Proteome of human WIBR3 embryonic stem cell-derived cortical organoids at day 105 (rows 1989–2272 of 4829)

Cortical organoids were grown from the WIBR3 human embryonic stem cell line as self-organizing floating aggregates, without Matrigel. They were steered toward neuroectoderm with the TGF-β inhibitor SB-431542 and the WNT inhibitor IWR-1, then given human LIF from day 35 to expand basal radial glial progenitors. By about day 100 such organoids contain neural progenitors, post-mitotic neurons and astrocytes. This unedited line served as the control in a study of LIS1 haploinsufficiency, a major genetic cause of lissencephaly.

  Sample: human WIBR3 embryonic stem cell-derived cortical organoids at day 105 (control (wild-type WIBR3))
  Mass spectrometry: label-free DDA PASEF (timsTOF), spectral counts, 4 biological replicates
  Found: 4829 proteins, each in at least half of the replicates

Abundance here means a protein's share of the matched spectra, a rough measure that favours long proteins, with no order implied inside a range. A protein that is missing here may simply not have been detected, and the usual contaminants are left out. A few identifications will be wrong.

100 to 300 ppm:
Gene	Protein name
AARS2	Alanine--tRNA ligase, mitochondrial
ABCB7	Iron-sulfur clusters transporter ABCB7, mitochondrial
ABCF3	ATP-binding cassette sub-family F member 3
ABTB3	Ankyrin repeat- and BTB/POZ domain-containing protein 3
ACOT13	Acyl-coenzyme A thioesterase 13
ACOT2/ACOT1	Acyl-coenzyme A thioesterase 2, mitochondrial
ACOX3	Peroxisomal acyl-coenzyme A oxidase 3
ADRM1	Proteasomal ubiquitin receptor ADRM1
AGO2	Protein argonaute-2
AGTPBP1	Cytosolic carboxypeptidase 1
AKAP8L	A-kinase anchor protein 8-like
AKT1	RAC-alpha serine/threonine-protein kinase
ALAD	Delta-aminolevulinic acid dehydratase
ALDH16A1	Aldehyde dehydrogenase family 16 member A1
ANKRD17	Ankyrin repeat domain-containing protein 17
ARL2	ADP-ribosylation factor-like protein 2
ARMCX1	Armadillo repeat-containing X-linked protein 1
ARPC4	Actin-related protein 2/3 complex subunit 4
ARSA	Arylsulfatase A
ASH2L	Set1/Ash2 histone methyltransferase complex subunit ASH2
ATG4B	Cysteine protease ATG4B
ATP5ME	ATP synthase F(0) complex subunit e, mitochondrial
ATP8A1	Phospholipid-transporting ATPase IA
B3GLCT	Beta-1,3-glucosyltransferase
BAG5	BAG family molecular chaperone regulator 5
BANF1	Barrier-to-autointegration factor
BCAP29	B-cell receptor-associated protein 29
BCS1L	Mitochondrial chaperone BCS1
BPGM	Bisphosphoglycerate mutase
BPNT2	Golgi-resident adenosine 3',5'-bisphosphate 3'-phosphatase
BTF3	Transcription factor BTF3
BTF3L4	Transcription factor BTF3 homolog 4
CAB39L	Calcium-binding protein 39-like
CASP3	Caspase-3
CBL	E3 ubiquitin-protein ligase CBL
CCDC22	Coiled-coil domain-containing protein 22
CCDC43	Coiled-coil domain-containing protein 43
CD276	CD276 antigen
CDIPT	CDP-diacylglycerol--inositol 3-phosphatidyltransferase
CELF2	CUGBP Elav-like family member 2
CHMP2A	Charged multivesicular body protein 2a
CKMT1A	Creatine kinase U-type, mitochondrial
CLCC1	Chloride channel CLIC-like protein 1
CLPB	Mitochondrial disaggregase
CLVS2	Clavesin-2
CNOT3	CCR4-NOT transcription complex subunit 3
CNOT9	CCR4-NOT transcription complex subunit 9
CNRIP1	CB1 cannabinoid receptor-interacting protein 1
CNTNAP2	Contactin-associated protein-like 2
COASY	Bifunctional coenzyme A synthase
COG2	Conserved oligomeric Golgi complex subunit 2
COG3	Conserved oligomeric Golgi complex subunit 3
COPS7B	COP9 signalosome complex subunit 7b
COX5B	Cytochrome c oxidase subunit 5B, mitochondrial
CPS1	Carbamoyl-phosphate synthase [ammonia], mitochondrial
CPVL	Probable serine carboxypeptidase CPVL
CRIP2	Cysteine-rich protein 2
CTBP2	C-terminal-binding protein 2
CTSB	Cathepsin B
CTTNBP2NL	CTTNBP2 N-terminal-like protein
CUL4A	Cullin-4A
DCXR	L-xylulose reductase
DDR1	Epithelial discoidin domain-containing receptor 1
DDRGK1	DDRGK domain-containing protein 1
DENR	Density-regulated protein
DERA	Deoxyribose-phosphate aldolase
DHCR7	7-dehydrocholesterol reductase
DICER1	Endoribonuclease Dicer
DLG1	Disks large homolog 1
DNAAF5	Dynein axonemal assembly factor 5
DNAJB1	DnaJ homolog subfamily B member 1
DNAJB2	DnaJ homolog subfamily B member 2
DNAJC6	Auxilin
DNAJC9	DnaJ homolog subfamily C member 9
DSTN	Destrin
DTYMK	Thymidylate kinase
DUT	Deoxyuridine 5'-triphosphate nucleotidohydrolase, mitochondrial
DYNLL1	Dynein light chain 1, cytoplasmic
EEF1E1	Eukaryotic translation elongation factor 1 epsilon-1
EIF1B	Eukaryotic translation initiation factor 1b
EIF2B3	Translation initiation factor eIF2B subunit gamma
ELAVL3	ELAV-like protein 3
ELOB	Elongin-B
ENO3	Beta-enolase
FAF1	FAS-associated factor 1
FAHD2A	Oxaloacetate tautomerase FAHD2A, mitochondrial
FAM50A	Protein FAM50A
FHL1	Four and a half LIM domains protein 1
FIP1L1	Pre-mRNA 3'-end-processing factor FIP1
FMN2	Formin-2
FNTA	Protein farnesyltransferase/geranylgeranyltransferase type-1 subunit alpha
FUNDC2	FUN14 domain-containing protein 2
FXYD6	FXYD domain-containing ion transport regulator 6
GAK	Cyclin-G-associated kinase
GALE	UDP-glucose 4-epimerase
GEMIN5	Gem-associated protein 5
GGCT	Gamma-glutamylcyclotransferase
GID8	Glucose-induced degradation protein 8 homolog
GLYR1	Cytokine-like nuclear factor N-PAC
GMPR2	GMP reductase 2
GNAI3	Guanine nucleotide-binding protein G(i) subunit alpha-3
GOLGA5	Golgin subfamily A member 5
GPC1	Glypican-1
GPC4	Glypican-4
GSK3B	Glycogen synthase kinase-3 beta
GTF3C5	General transcription factor 3C polypeptide 5
GTPBP1	GTP-binding protein 1
GUK1	Guanylate kinase
H1-4	Histone H1.4
HAGH	Hydroxyacylglutathione hydrolase, mitochondrial
HDGFL3	Hepatoma-derived growth factor-related protein 3
HDHD2	Haloacid dehalogenase-like hydrolase domain-containing protein 2
HERC4	Probable E3 ubiquitin-protein ligase HERC4
HLA-A	HLA class I histocompatibility antigen, A alpha chain
HM13	Signal peptide peptidase
IFI16	Gamma-interferon-inducible protein 16
IFT25	Intraflagellar transport protein 25 homolog
IGSF8	Immunoglobulin superfamily member 8
IMPA1	Inositol monophosphatase 1
INPP4A	Inositol polyphosphate-4-phosphatase type I A
IPO11	Importin-11
IPO4	Importin-4
ITPKB	Inositol-trisphosphate 3-kinase B
JUP	Junction plakoglobin
KLC4	Kinesin light chain 4
KPNA2	Importin subunit alpha-1
KRAS	GTPase KRas
LACTB2	Endoribonuclease LACTB2
LAMTOR3	Ragulator complex protein LAMTOR3
LANCL1	Glutathione S-transferase LANCL1
LPCAT1	Lysophosphatidylcholine acyltransferase 1
LRRFIP1	Leucine-rich repeat flightless-interacting protein 1
LUC7L3	Luc7-like protein 3
LYPLA2	Acyl-protein thioesterase 2
MAGOH	Protein mago nashi homolog
MAP2K4	Dual specificity mitogen-activated protein kinase kinase 4
MAP2K6	Dual specificity mitogen-activated protein kinase kinase 6
MAPK9	Mitogen-activated protein kinase 9
METTL3	N(6)-adenosine-methyltransferase catalytic subunit METTL3
MID1	E3 ubiquitin-protein ligase Midline-1
MON2	Protein MON2 homolog
MRPS31	Small ribosomal subunit protein mS31
MTCH1	Mitochondrial carrier homolog 1
MTCH2	Mitochondrial carrier homolog 2
MTSS2	Protein MTSS 2
MYBBP1A	Myb-binding protein 1A
MYL1	Myosin light chain 1/3, skeletal muscle isoform
NDRG4	Protein NDRG4
NDUFA6	NADH dehydrogenase [ubiquinone] 1 alpha subcomplex subunit 6
NFS1	Cysteine desulfurase
NPLOC4	Nuclear protein localization protein 4 homolog
NPTN	Neuroplastin
NQO1	NAD(P)H dehydrogenase [quinone] 1
NUDT3	Diphosphoinositol polyphosphate phosphohydrolase 1
NUP85	Nuclear pore complex protein Nup85
NXF1	Nuclear RNA export factor 1
P0DN79	
PAIP1	Polyadenylate-binding protein-interacting protein 1
PAK1	Serine/threonine-protein kinase PAK 1
PALM2AKAP2	PALM2-AKAP2 fusion protein
PCYT2	Ethanolamine-phosphate cytidylyltransferase
PDCL3	Phosducin-like protein 3
PDLIM1	PDZ and LIM domain protein 1
PDLIM4	PDZ and LIM domain protein 4
PDPR	Pyruvate dehydrogenase phosphatase regulatory subunit, mitochondrial
PELP1	Proline-, glutamic acid- and leucine-rich protein 1
PEX14	Peroxisomal membrane protein PEX14
PFDN1	Prefoldin subunit 1
PGAP1	GPI inositol-deacylase
PHF21A	PHD finger protein 21A
PHPT1	14 kDa phosphohistidine phosphatase
PIN4	Peptidyl-prolyl cis-trans isomerase NIMA-interacting 4
PLPPR3	Phospholipid phosphatase-related protein type 3
PLTP	Phospholipid transfer protein
POFUT1	GDP-fucose protein O-fucosyltransferase 1
POGLUT1	Protein O-glucosyltransferase 1
PPIH	Peptidyl-prolyl cis-trans isomerase H
PPIL1	Peptidyl-prolyl cis-trans isomerase-like 1
PPM1A	Protein phosphatase 1A
PPP1R11	E3 ubiquitin-protein ligase PPP1R11
PPP1R9A	Neurabin-1
PREB	Guanine nucleotide-exchange factor SEC12
PRPF3	U4/U6 small nuclear ribonucleoprotein Prp3
PSME4	Proteasome activator complex subunit 4
PTCD3	Small ribosomal subunit protein mS39
PTMS	Parathymosin
PTPRD	Receptor-type tyrosine-protein phosphatase delta
PYCR1	Pyrroline-5-carboxylate reductase 1, mitochondrial
PYM1	Partner of Y14 and mago
RAB12	Ras-related protein Rab-12
RAB1B	Ras-related protein Rab-1B
RAB22A	Ras-related protein Rab-22A
RAB23	Ras-related protein Rab-23
RAB2B	Ras-related protein Rab-2B
RAB5B	Ras-related protein Rab-5B
RAB6A	Ras-related protein Rab-6A
RALGAPA1	Ral GTPase-activating protein subunit alpha-1
RANBP6	Ran-binding protein 6
RAP2A	Ras-related protein Rap-2a
RBBP5	Retinoblastoma-binding protein 5
RBFOX2	RNA binding protein fox-1 homolog 2
RBM12B	RNA-binding protein 12B
RBM15	RNA-binding protein 15
RBP1	Retinol-binding protein 1
RDH11	Retinol dehydrogenase 11
RFTN2	Raftlin-2
RHOG	Rho-related GTP-binding protein RhoG
RMDN3	Regulator of microtubule dynamics protein 3
RNF214	RING finger protein 214
RPL13A	Large ribosomal subunit protein uL13
RPL15	Large ribosomal subunit protein eL15
RPL22	Large ribosomal subunit protein eL22
RPL28	Large ribosomal subunit protein eL28
RPL30	Large ribosomal subunit protein eL30
RPL9	Large ribosomal subunit protein uL6
RPRD2	Regulation of nuclear pre-mRNA domain-containing protein 2
RPS12	Small ribosomal subunit protein eS12
RPS24	Small ribosomal subunit protein eS24
RPS27	Small ribosomal subunit protein eS27
RRAGA	Ras-related GTP-binding protein A
RSL1D1	Ribosomal L1 domain-containing protein 1
S100B	Protein S100-B
SAP18	Histone deacetylase complex subunit SAP18
SCD5	Stearoyl-CoA desaturase 5
SCRN3	Secernin-3
SCYL2	SCY1-like protein 2
SDSL	Serine dehydratase-like
SEC11A	Signal peptidase complex catalytic subunit SEC11A
SEC16A	Protein transport protein Sec16A
SEC24B	Protein transport protein Sec24B
SEC62	Translocation protein SEC62
SESTD1	SEC14 domain and spectrin repeat-containing protein 1
SETD3	Actin-histidine N-methyltransferase
SIRT2	NAD-dependent protein deacetylase sirtuin-2
SKP1	S-phase kinase-associated protein 1
SLC12A2	Solute carrier family 12 member 2
SLC25A20	Mitochondrial carnitine/acylcarnitine carrier protein
SLC25A22	Mitochondrial glutamate carrier 1
SLC30A9	Proton-coupled zinc antiporter SLC30A9, mitochondrial
SLC4A8	Electroneutral sodium bicarbonate exchanger 1
SLMAP	Sarcolemmal membrane-associated protein
SMYD3	Histone-lysine N-methyltransferase SMYD3
SNRPB2	U2 small nuclear ribonucleoprotein B''
SNRPE	Small nuclear ribonucleoprotein E
SNRPG	Small nuclear ribonucleoprotein G
SNX4	Sorting nexin-4
SOS1	Son of sevenless homolog 1
SRP9	Signal recognition particle 9 kDa protein
SRSF5	Serine/arginine-rich splicing factor 5
SRSF7	Serine/arginine-rich splicing factor 7
SSBP1	Single-stranded DNA-binding protein, mitochondrial
SSR1	Translocon-associated protein subunit alpha
STK39	STE20/SPS1-related proline-alanine-rich protein kinase
SUMO1	Small ubiquitin-related modifier 1
SUPT6H	Transcription elongation factor SPT6
SYN2	Synapsin-2
TAF15	TATA-binding protein-associated factor 2N
TAGLN	Transgelin
TARDBP	TAR DNA-binding protein 43
THOC6	THO complex subunit 6
THUMPD1	THUMP domain-containing protein 1
THUMPD3	tRNA (guanine(6)-N(2))-methyltransferase THUMP3
TLE1	Transducin-like enhancer protein 1
TM9SF3	Transmembrane 9 superfamily member 3
TMED4	Transmembrane emp24 domain-containing protein 4
TMEM126A	Transmembrane protein 126A
TMEM205	Transmembrane protein 205
TMLHE	Trimethyllysine dioxygenase, mitochondrial
TOMM22	Mitochondrial import receptor subunit TOM22 homolog
TTC9C	Tetratricopeptide repeat protein 9C
TUBB4A	Tubulin beta-4A chain
TUBGCP3	Gamma-tubulin complex component 3
U2AF2	Splicing factor U2AF 65 kDa subunit
UBE2I	SUMO-conjugating enzyme UBC9
UBXN6	UBX domain-containing protein 6
UBXN7	UBX domain-containing protein 7
UPF2	Regulator of nonsense transcripts 2
VAV2	Guanine nucleotide exchange factor VAV2
VPS33B	Vacuolar protein sorting-associated protein 33B
VPS35L	VPS35 endosomal protein-sorting factor-like
VPS36	Vacuolar protein-sorting-associated protein 36
WASF3	Actin-binding protein WASF3
WDR48	WD repeat-containing protein 48
WTAP	Pre-mRNA-splicing regulator WTAP